Title: SNRNP40 – U5 small nuclear ribonucleoprotein 40 kDa protein, Homo sapiens (entries 1 to 296 of 889)

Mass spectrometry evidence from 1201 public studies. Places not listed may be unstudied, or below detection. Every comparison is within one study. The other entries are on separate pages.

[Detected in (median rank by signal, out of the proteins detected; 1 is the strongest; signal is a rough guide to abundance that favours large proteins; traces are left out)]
QBI-293 cells; no. 380 of 7000 (1 study)
D283 Med cells; no. 440 of 9600 (1 study)
OV231 cells; no. 580 of 7200 (1 study)
1411H cells; no. 330 of 2100 (1 study)
acute myeloid leukemia cells; no. 500 of 4300 (1 study)
telencephalic organoids; no. 600 of 5900 (1 study)
LS180 cells; no. 840 of 11000 (1 study)
hESC-derived organoids; no. 690 of 7200 (1 study)
MAST109 cells; no. 770 of 8700 (1 study)
neurons; no. 630 of 5800 (1 study)
KCNR cells; no. 780 of 8700 (1 study)
Mast97 cells; no. 780 of 8700 (1 study)
Flp-In T-REx 293 cells; no. 760 of 8300 (1 study)
MD55A3 cells; no. 740 of 7700 (1 study)
NBL-S cells; no. 540 of 3900 (1 study)
LM3 cells; no. 660 of 5300 (1 study)
NLF cells; no. 540 of 3600 (1 study)
Merkel cell carcinoma xenograft tumor (Homo sapiens with Mus musculus); no. 940 of 11000 (1 study)
double-positive cells; no. 700 of 5800 (1 study)
neural progenitor cells; no. 700 of 5700 (5 studies, 610 to 1000)
BLM cells; no. 820 of 7700 (1 study)
SNU-C5 cells (Homo sapiens with Escherichia coli); no. 890 of 9100 (1 study)
SCaBER cells; no. 690 of 5400 (1 study)
peripheral blood leukocytes; no. 600 of 4100 (1 study)
A431 cells; no. 860 of 7900 (3 studies, 560 to 2200)
ventricular zone; no. 490 of 2600 (1 study)
MFM223 and MDA-MB-231 cells; no. 800 of 6900 (1 study)
Hep3B2.1-7 cells; no. 790 of 6600 (1 study)
KYSE-270 cells; no. 890 of 8300 (1 study)
LUHMES cells; no. 680 of 4700 (2 studies, 580 to 790)
P12-ICHIKAWA cells; no. 580 of 3300 (1 study)
KARPAS-45 cells; no. 580 of 3400 (1 study)
JeKo-1 cells; no. 750 of 5500 (1 study)
embryonic stem cells; no. 860 of 7200 (5 studies, 540 to 1400)
OMM2.3 cells; no. 580 of 3300 (1 study)
T-ALL cells; no. 710 of 4800 (2 studies, 490 to 930)
chronic lymphocytic leukemia cells; no. 640 of 3800 (3 studies, 360 to 950)
SK-N-SH cells; no. 600 of 3300 (1 study)
A2780 cells; no. 820 of 6100 (4 studies, 720 to 1100)
lung adenocarcinoma cells; no. 880 of 7100 (2 studies, 600 to 1200)
memory T cells; no. 780 of 5500 (1 study)
N/TERT-1 keratinocytes; no. 870 of 6900 (1 study)
LP-1 cells; no. 950 of 8100 (1 study)
SNU-C5 cells; no. 940 of 8000 (1 study)
stem cell-derived cerebral organoids; no. 790 of 5600 (1 study)
peripheral blood AML blasts; no. 790 of 5500 (1 study)
OPM-2 cells; no. 960 of 8100 (1 study)
ALL-SIL cells; no. 620 of 3300 (1 study)
RD cells; no. 940 of 7700 (2 studies, 740 to 1100)
SK-MEL-147 cells; no. 960 of 8000 (1 study)
embryoid bodies; no. 910 of 7200 (1 study)
VCaP cells; no. 850 of 6300 (2 studies, 830 to 880)
iPSC-derived cardioids; no. 740 of 4600 (1 study)
HAP1 cells; no. 930 of 7000 (12 studies, middle half 780 to 1300)
mobilized peripheral blood CD34+ cells; no. 1000 of 8300 (1 study)
neural stem cells; no. 1000 of 8400 (2 studies, 900 to 1100)
293T cells (Homo sapiens with Severe acute respiratory syndrome coronavirus 2); no. 980 of 7600 (1 study)
EA.hy926 cells; no. 990 of 7900 (2 studies, 720 to 1300)
CCRF-CEM cells; no. 680 of 3600 (1 study)
OECM-1 cells; no. 920 of 6700 (1 study)
cultured cancer cells; no. 1000 of 8300 (1 study)
Huh7 cells (Homo sapiens with SARS coronavirus); no. 900 of 6500 (1 study)
1321N1 cells; no. 1200 of 11000 (1 study)
naive T cells; no. 840 of 5400 (1 study)
cortical plate; no. 580 of 2600 (1 study)
Huh7 cells (Homo sapiens with MERS coronavirus); no. 950 of 6900 (1 study)
medulloblastoma; no. 1000 of 7700 (2 studies, 920 to 1100)
RH36 cells; no. 750 of 4300 (1 study)
induced pluripotent stem cells; no. 970 of 7000 (20 studies, middle half 700 to 1100)
cerebral organoids; no. 850 of 5400 (9 studies, middle half 740 to 1400)
T-REx-293 cells; no. 980 of 7100 (2 studies, 780 to 1200)
SK-N-SH cells (Homo sapiens with Japanese encephalitis virus); no. 660 of 3200 (1 study)
Jurkat cells; no. 900 of 5900 (18 studies, middle half 740 to 960)
MOLT-16 cells; no. 680 of 3400 (1 study)
CD34+ hematopoietic stem/progenitor cells; no. 980 of 7000 (1 study)
IGROV1 cells; no. 840 of 5200 (1 study)
diffuse intrinsic pontine glioma cells; no. 600 of 2600 (1 study)
iPSC-derived cardiomyocyte differentiation culture; no. 780 of 4400 (1 study)
JHOC-5 cells; no. 980 of 6900 (2 studies, 960 to 1000)
HSB-2 cells; no. 680 of 3300 (1 study)
UT-7 cells; no. 920 of 5900 (1 study)
SK-N-BE(2)-C cells; no. 820 of 4700 (1 study)
LPS141 cells; no. 980 of 6600 (1 study)
SW480 cells; no. 990 of 6700 (8 studies, middle half 930 to 1200)
MM6 cells; no. 930 of 5900 (1 study)
PEER cells; no. 710 of 3400 (1 study)
NT2 cells; no. 950 of 6100 (2 studies, 780 to 1100)
HEK293 cells; no. 950 of 5900 (48 studies, middle half 700 to 1400)
RCC4 cells; no. 980 of 6300 (1 study)
LOUCY cells; no. 740 of 3600 (1 study)
KG-1 cells; no. 960 of 6000 (1 study)
HUVEC-CS cells; no. 950 of 5900 (1 study)
thymus; no. 680 of 3100 (1 study)
iPSC-derived cardiac cells; no. 1000 of 6800 (1 study)
pluripotent stem cells; no. 940 of 5600 (1 study)
SIG-M5 cells; no. 950 of 5800 (1 study)
medulloblastoma tumor; no. 1100 of 8300 (1 study)
SH-SY5Y cells; no. 1100 of 7100 (15 studies, middle half 620 to 1200)
prostate cancer cells; no. 1100 of 8400 (2 studies, 900 to 1400)
Huh7 cells; no. 1100 of 7000 (12 studies, middle half 950 to 1200)
PLB-985 cells; no. 970 of 5900 (1 study)
HPB-ALL cells; no. 720 of 3200 (1 study)
EOL-1 cells; no. 970 of 5900 (1 study)
MV4-11 cells; no. 1000 of 6300 (6 studies, 780 to 1500)
Kasumi-1 cells; no. 850 of 4500 (3 studies, 610 to 2700)
OCI-AML5 cells; no. 980 of 5900 (1 study)
SD-1 cells; no. 960 of 5700 (1 study)
SK-N-SH cells (Homo sapiens with West Nile virus); no. 720 of 3200 (1 study)
HL-60 cells; no. 860 of 4600 (6 studies, 610 to 2100)
PC-3 and PC-3M cells; no. 650 of 2600 (1 study)
HEK293T cells; no. 930 of 5300 (45 studies, middle half 680 to 1400)
Mono-Mac-6 cells; no. 990 of 6000 (1 study)
SW48 cells; no. 740 of 3400 (1 study)
HEK293 Flp-In cells; no. 1200 of 8400 (1 study)
SW620 cells; no. 910 of 5000 (6 studies, 680 to 1600)
OV81.2 cells; no. 1100 of 7200 (1 study)
RS4;11 cells; no. 980 of 5800 (1 study)
glioblastoma primary cells; no. 730 of 3200 (1 study)
293T cells; no. 950 of 5400 (2 studies, 930 to 960)
RPMI-8226 cells; no. 1000 of 6200 (2 studies, 840 to 1200)
KG-1a cells; no. 1000 of 6000 (1 study)
Patu-T cells; no. 680 of 2800 (1 study)
HMC3 cells; no. 1200 of 8100 (2 studies, 700 to 1600)
leukemic stem/progenitor cells; no. 1200 of 7800 (1 study)
neuroblastoma cells; no. 680 of 2700 (2 studies, 470 to 890)
OCI-AML2 cells; no. 950 of 5200 (2 studies, 860 to 1000)
KBM-7 cells; no. 1100 of 7500 (1 study)
PL-21 cells; no. 1000 of 5700 (1 study)
OCI-AML3 cells; no. 870 of 4300 (3 studies, 650 to 1000)
pluripotent stem cell-derived neurons; no. 850 of 4100 (1 study)
A673 cells; no. 1000 of 5900 (2 studies, 980 to 1100)
TIG-3 cells; no. 1100 of 6700 (1 study)
SKOV3-IP1 cells; no. 1100 of 6300 (1 study)
ES-2 cells; no. 940 of 4800 (1 study)
OVCAR-3 cells; no. 1300 of 8700 (2 studies, 850 to 1700)
SK-N-BE(2) cells; no. 1100 of 6600 (2 studies, 870 to 1300)
U251 cells; no. 1000 of 5400 (3 studies, 960 to 1200)
KM12SM cells; no. 1100 of 6700 (1 study)
SU.86.86 cells; no. 1200 of 7900 (1 study)
Ewing sarcoma cells; no. 1200 of 7300 (1 study)
OVSAHO cells; no. 980 of 5000 (1 study)
A549-ACE2 cells (Homo sapiens with Severe acute respiratory syndrome-related coronavirus); no. 1000 of 5700 (1 study)
cancer cell lines; no. 1200 of 6900 (2 studies, 680 to 1600)
H9 embryonic stem cells; no. 940 of 4600 (1 study)
Huh7 cells (Homo sapiens with Severe acute respiratory syndrome coronavirus 2); no. 1100 of 5900 (2 studies, 960 to 1200)
HEL92.1.7 cells; no. 1100 of 5800 (1 study)
THP-1 cells (Homo sapiens with Semliki Forest virus); no. 990 of 4900 (1 study)
BxPC-3 cells; no. 810 of 3300 (3 studies, 810 to 920)
A431/CCKBR cells; no. 840 of 3500 (1 study)
KM12C cells; no. 1200 of 6800 (1 study)
H1299 cells; no. 1200 of 7300 (3 studies, 1000 to 3800)
K562 cells; no. 1100 of 5900 (23 studies, middle half 830 to 1500)
SK-N-BE(2) cells (Homo sapiens with Human alphaherpesvirus 3); no. 1100 of 5600 (1 study)
CD4+CCR6+ T cells; no. 1000 of 5000 (1 study)
lymphoma cell lines; no. 1400 of 9100 (1 study)
NT2-D1 cells; no. 1000 of 4800 (1 study)
CaOV3 cells; no. 1000 of 5000 (1 study)
KURAMOCHI cells; no. 1000 of 5100 (1 study)
ML-2 cells; no. 1100 of 5800 (1 study)
AML cells; no. 1100 of 6000 (3 studies, 590 to 1200)
trophectoderm-like cells; no. 1400 of 8600 (1 study)
glioma stem cells; no. 1200 of 7000 (3 studies, 1200 to 2300)
RKO cells; no. 1100 of 5200 (9 studies, middle half 980 to 1400)
U937 cells; no. 1100 of 5400 (6 studies, 780 to 1400)
Flp-In 293 cells; no. 1300 of 7700 (1 study)
C-28/I2 cells; no. 900 of 3800 (1 study)
iPS cells; no. 850 of 3400 (5 studies, 620 to 1900)
HBLAK cells; no. 720 of 2400 (1 study)
SEM cells; no. 1300 of 8100 (1 study)
NCI-H1975 cells; no. 1100 of 5500 (2 studies, 1000 to 1200)
HaCaT cells (Homo sapiens with Human alphaherpesvirus 1); no. 1100 of 5800 (1 study)
MOLM-13 cells; no. 1000 of 4800 (4 studies, 950 to 1200)
iPSC-derived podocytes; no. 860 of 3400 (1 study)
HCT116 cells; no. 1100 of 5100 (34 studies, middle half 830 to 1300)
lentoid bodies; no. 1400 of 8700 (1 study)
OCI-Ly1 cells; no. 1300 of 7900 (1 study)
H1688 cells; no. 690 of 2200 (1 study)
ECRF24 cells; no. 850 of 3300 (1 study)
SK-MEL-2 cells; no. 1200 of 6600 (1 study)
HT-29 cells; no. 1300 of 7100 (6 studies, 790 to 1700)
CD4+ T cells; no. 1100 of 5200 (4 studies, 420 to 1600)
colon organoids; no. 1000 of 4800 (2 studies, 920 to 1200)
HepG2 cells; no. 1200 of 6000 (20 studies, middle half 1000 to 1500)
H460 cells; no. 1000 of 4800 (2 studies, 910 to 1200)
Ewing sarcoma xenograft tumors (Homo sapiens with Mus musculus); no. 1100 of 5600 (1 study)
CD8+ CAR-T cells; no. 1200 of 6400 (1 study)
prostate cancer organoids; no. 1300 of 7100 (1 study)
SUP-T1 cells; no. 800 of 2700 (2 studies, 790 to 800)
liver sinusoidal endothelial cells; no. 1300 of 6800 (1 study)
MO3.13 cells; no. 760 of 2400 (2 studies, 640 to 880)
keratinocytes; no. 990 of 4200 (5 studies, 830 to 2600)
iPSC-derived neurons; no. 1300 of 6800 (6 studies, 840 to 1900)
CHLA-266 cells; no. 810 of 2700 (1 study)
patient-derived glioblastoma cells; no. 990 of 4100 (1 study)
NCI-H2030 cells; no. 1200 of 5600 (2 studies, 1100 to 1200)
HMy2.C1R cells; no. 1400 of 7700 (1 study)
naive B cells; no. 890 of 3300 (2 studies, 710 to 1100)
SNU-423 cells; no. 1300 of 6600 (1 study)
HT-1080 cells; no. 1100 of 5000 (5 studies, 650 to 1700)
A549-ACE2 cells; no. 1200 of 5700 (3 studies, 1100 to 1700)
SKM-1 cells; no. 1200 of 6000 (1 study)
iPSC-derived endothelial cells; no. 1300 of 6700 (1 study)
K029A cells; no. 1300 of 6600 (1 study)
SUM159PT cells; no. 1200 of 5600 (5 studies, 380 to 2800)
GAMG cells; no. 1300 of 7000 (2 studies, 1000 to 1600)
HSMM-C3 cells; no. 1000 of 4100 (1 study)
LS174T cells; no. 1100 of 4700 (2 studies, 890 to 1300)
SET-2 cells; no. 1200 of 5900 (1 study)
ME-1 cells; no. 1200 of 5800 (1 study)
urothelial tumoroids; no. 970 of 3800 (1 study)
N/TERT keratinocytes; no. 1100 of 4700 (1 study)
brainstem organoids; no. 870 of 3000 (1 study)
22Rv1 cells; no. 1100 of 5100 (8 studies, middle half 940 to 1800)
1BR3-hTERT cells; no. 1400 of 7400 (1 study)
AC16 cells; no. 1300 of 6500 (2 studies)
LN-18 cells; no. 760 of 2300 (1 study)
Calu-3 cells; no. 1400 of 7400 (2 studies, 1300 to 1400)
tumor pericytes; no. 1200 of 5600 (1 study)
breast cell lines; no. 770 of 2300 (1 study)
glioblastoma cells; no. 1300 of 6400 (5 studies, 1200 to 3500)
pancreatic cancer cells; no. 1300 of 6300 (3 studies, 470 to 1800)
HSC-6 cells; no. 910 of 3200 (1 study)
MM.1S cells; no. 1200 of 5600 (8 studies, middle half 970 to 1600)
peripheral blood leukemia cells; no. 1200 of 5600 (3 studies, 770 to 1200)
NB4 cells; no. 1100 of 4900 (2 studies, 1000 to 1200)
A375 cells; no. 1200 of 5800 (13 studies, middle half 1000 to 1300)
NCI-H23 cells; no. 1200 of 5400 (2 studies, 910 to 1500)
HD-MB03 cells; no. 1100 of 4300 (2 studies, 760 to 1400)
CD34+ bone marrow cells; no. 1000 of 4100 (1 study)
PNT1A cells; no. 1200 of 5300 (1 study)
iPSC-derived cardiomyocytes; no. 1300 of 6100 (6 studies, 440 to 2400)
Caki-1 cells; no. 940 of 3400 (1 study)
MEL202 R625G-DEG cells; no. 1400 of 7900 (1 study)
A549-ACE2 cells (Homo sapiens with Severe acute respiratory syndrome coronavirus 2); no. 1200 of 5700 (3 studies, 1000 to 1700)
TT cells; no. 1500 of 8100 (1 study)
UM-UC-3 cells; no. 1100 of 4100 (2 studies, 940 to 1200)
NIH:OVCAR-3 cells; no. 1200 of 4900 (1 study)
stem cell-derived islets; no. 1100 of 4700 (1 study)
BE(2)-C cells; no. 1200 of 5400 (2 studies, 920 to 1500)
U-87 MG cells; no. 1500 of 7900 (2 studies)
MIA PaCa-2 cells; no. 1200 of 5200 (12 studies, middle half 1000 to 1400)
Burkitt lymphoma tumor; no. 1200 of 4900 (1 study)
HK-2 cells; no. 1100 of 4600 (2 studies, 680 to 1600)
lymphoblastoid cells; no. 1000 of 3600 (2 studies, 610 to 1400)
kidney organoids; no. 1000 of 3800 (2 studies, 770 to 1300)
IMR-32 cells; no. 940 of 3200 (1 study)
PSN1 cells; no. 1600 of 8900 (1 study)
A375R cells; no. 1300 of 5600 (1 study)
A549 cells (Homo sapiens with Influenza A virus); no. 1400 of 7100 (4 studies, 1100 to 2000)
WaGa cells (Homo sapiens with Merkel cell polyomavirus); no. 1100 of 4200 (1 study)
ACHN cells; no. 990 of 3400 (1 study)
activated CD4+ T cells; no. 1000 of 3400 (1 study)
Ramos cells; no. 1100 of 4500 (5 studies, 1000 to 1600)
NCI-H292 cells; no. 1300 of 6000 (1 study)
ovarian tumor; no. 1500 of 7300 (3 studies, 1300 to 1600)
BT12 cells; no. 830 of 2400 (1 study)
CuFi-5 cells; no. 1000 of 3700 (1 study)
KM12 cells; no. 1300 of 5500 (2 studies, 740 to 1800)
prostate tumor orthograft (Homo sapiens with Mus musculus); no. 930 of 3000 (1 study)
VM-Cub-1 cells; no. 850 of 2400 (1 study)
A549 cells (Homo sapiens with Human adenovirus C serotype 5); no. 1300 of 5600 (1 study)
PeTa cells; no. 1100 of 3700 (1 study)
SW480 and SW620 cells; no. 1100 of 3700 (1 study)
induced regulatory T cells; no. 1000 of 3500 (1 study)
BEAS-2B cells; no. 1200 of 5100 (2 studies, 1200 to 1300)
low-density neutrophils; no. 1000 of 3200 (1 study)
PC-3 cells; no. 1300 of 5800 (10 studies, middle half 1200 to 1600)
COR-L24 cells; no. 1600 of 8500 (1 study)
DLD-1 cells; no. 1100 of 3800 (9 studies, middle half 880 to 1100)
SaOS-2 cells; no. 1300 of 5400 (2 studies, 410 to 2200)
NCI-H1650 cells; no. 1000 of 3300 (1 study)
SK-MEL-28 cells; no. 1500 of 7000 (2 studies, 1200 to 1800)
soleus muscle; no. 1300 of 5800 (1 study)
choroid plexus organoids; no. 1400 of 6300 (1 study)
HaCaT cells; no. 1000 of 3200 (8 studies, middle half 980 to 1200)
iPSC-derived myoblasts; no. 1300 of 5700 (1 study)
HepAD38 cells; no. 1200 of 4400 (1 study)
liver metastasis; no. 1500 of 7000 (1 study)
melanoma; no. 1600 of 7300 (3 studies, 1500 to 2700)
U2OS cells; no. 1300 of 4800 (20 studies, middle half 1000 to 2100)
451Lu cells; no. 1100 of 4000 (1 study)
bronchial epithelial cells (Homo sapiens with Severe acute respiratory syndrome-related coronavirus); no. 1300 of 5400 (1 study)
ERα-CALUX cells; no. 1300 of 4700 (1 study)
differentiated neurons; no. 1000 of 3200 (1 study)
naive pluripotent stem cells; no. 1200 of 4300 (1 study)
HPDE cells; no. 920 of 2500 (1 study)
ovarian clear cell carcinoma cells; no. 1400 of 6100 (1 study)
Panc-1 cells; no. 1400 of 5900 (7 studies, 930 to 2200)
H1792 cells; no. 990 of 2900 (1 study)
OCI cells; no. 990 of 2900 (1 study)
B cells; no. 1200 of 4400 (2 studies, 1200 to 1300)
MKL-1 cells (Homo sapiens with Merkel cell polyomavirus); no. 1200 of 3900 (1 study)
pancreatic duct-like organoids; no. 1300 of 5200 (2 studies, 1300 to 1400)
HEK293T cells (Homo sapiens with Severe acute respiratory syndrome coronavirus 2); no. 1300 of 5200 (1 study)
bronchial epithelial cells (Homo sapiens with Severe acute respiratory syndrome coronavirus 2); no. 1400 of 5400 (1 study)
U1 cells (Homo sapiens with Human immunodeficiency virus 1); no. 1500 of 6400 (1 study)